BPGM Phosphoglycerate mutase in Equus caballus

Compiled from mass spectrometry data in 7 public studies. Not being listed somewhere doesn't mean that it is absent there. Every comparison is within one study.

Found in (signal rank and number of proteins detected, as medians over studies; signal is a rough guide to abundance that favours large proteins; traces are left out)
articular cartilage | #980 of 3000 (1 study)
left atrium | #1100 of 3100 (3 studies, 1000 to 1500)
right atrium | #1300 of 3900 (2 studies, 940 to 1700)
right ventricle | #1500 of 4600 (1 study)
left ventricle | #1300 of 3600 (2 studies, 940 to 1700)
endometrium | #1000 of 2000 (1 study)
superficial digital flexor tendon | #1700 of 4600 (1 study)
deep digital flexor tendon | #1500 of 3900 (1 study)
common digital extensor tendon | #2000 of 3800 (1 study)
myofibroblasts | #1800 of 3200 (1 study)